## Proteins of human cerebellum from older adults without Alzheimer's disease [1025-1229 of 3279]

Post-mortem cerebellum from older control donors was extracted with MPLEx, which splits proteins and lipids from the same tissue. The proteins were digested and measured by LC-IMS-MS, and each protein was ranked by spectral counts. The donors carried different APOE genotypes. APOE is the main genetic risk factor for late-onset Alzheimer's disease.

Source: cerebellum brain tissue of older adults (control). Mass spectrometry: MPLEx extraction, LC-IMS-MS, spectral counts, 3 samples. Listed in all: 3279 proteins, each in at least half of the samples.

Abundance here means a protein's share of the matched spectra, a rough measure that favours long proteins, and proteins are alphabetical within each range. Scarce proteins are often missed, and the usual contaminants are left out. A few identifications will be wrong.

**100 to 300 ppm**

* ABI1
* ACIN1
* ACTL6B
* AGT
* AHSA1
* AJM1
* ALS2
* ANXA1
* ANXA7
* AP1M1
* API5
* ARF4
* ARF5
* ARHGAP26
* ARPC4
* ATAD3A
* ATP5MG
* ATP5PF
* ATP8A1
* ATXN10
* BCKDHA
* BCKDHB
* BSG
* CAPG
* CD47
* CD59
* CD9
* CDH2
* CELF2
* CEP76
* CFL2
* CHCHD3
* CHD4
* CHDH
* CHN2
* CIRBP
* CISD1
* CMC2_HUMAN – Calcium-binding mitochondrial carrier protein Aralar2
* COL1A2
* COPE
* COPG2
* COPS3
* COQ6
* COTL1
* COX6C
* CP
* CPE
* CPLX2
* CUL4B
* DBI
* DBNL
* DHRS7
* DNM2
* DUT
* EIF4A1
* EIF4G1
* EIF4G2
* ENO3
* ERC1
* ERP44
* ESYT1
* FAF2
* FAHD1
* FERMT2
* FKBP2
* FKBP3
* FKBP8
* GABRA6
* GABRB2
* GCDH
* GFM1
* GLRX
* GNA13
* GPD1L
* GRIA3
* GRIPAP1
* GRM1
* GRM4
* GSK3B
* GTF2I
* H3C1
* HACD3
* HEBP1
* HEPACAM
* HGS
* HMGB2
* HMOX2
* HNRNPH2
* HNRNPH3
* HNRNPLL
* HPCAL4
* HPX
* HRAS
* HSDL2
* HSPE1
* HTRA2
* IAH1
* IGHM
* INPP4A
* KCNAB2
* KPNA6
* KRAS
* LAMA5
* LARS1
* LARS2
* LYN
* MAP2K2
* MAT2A
* MCCC2
* MFF
* MFN2
* MPP6_HUMAN – MAGUK p55 subfamily member 6
* MTSSL_HUMAN – MTSS1-like protein
* MYH11
* MYL12A/MYL12B
* MYL6
* MYO6
* NDUFA5
* NDUFAB1
* NIPSNAP3A
* NIT2
* NPTX1
* NRXN1
* NT5C
* OGA
* PALM
* PCYOX1
* PCYT2
* PDIA4
* PDS5B
* PGM2
* PITHD1
* PITPNA
* PLCB4
* PLS3
* PLXNB1
* PNPO
* POTEE
* PPP1CA
* PPP2CB
* PRELP
* PRKAA1
* PRKACB
* PRKAR1A
* PRKCSH
* PRNP
* PSMA1
* PSMA3
* PSMB1
* PSMC6
* PSMD1
* PSMD13
* PSMD3
* PTGR1
* RAB18
* RAB3GAP2
* RAP1GAP
* RBM14
* RBM39
* RBP1
* RCN1
* RCN2
* RGS7
* RPA1
* RPA3
* RPN2
* RPS14
* RPS16
* RPS7
* RTN3
* SAE1
* SAR1A
* SCFD1
* SEC14L2
* SEC31A
* SET
* SF3B2
* SLC1A6
* SOD1
* SPTA1
* SRRT
* STRAP
* STXBP5
* SUB1
* TAGLN
* TARS1
* TBCD
* TERF2IP
* TIMM44
* TOMM40
* TP53BP1
* TRPM3
* TSN
* TST
* TTR
* TUBB6
* TXNL1
* UBA6
* UBASH3B
* UBE2L3
* UCHL5
* VAMP2
* VPS13A
* WASF3
* XPO7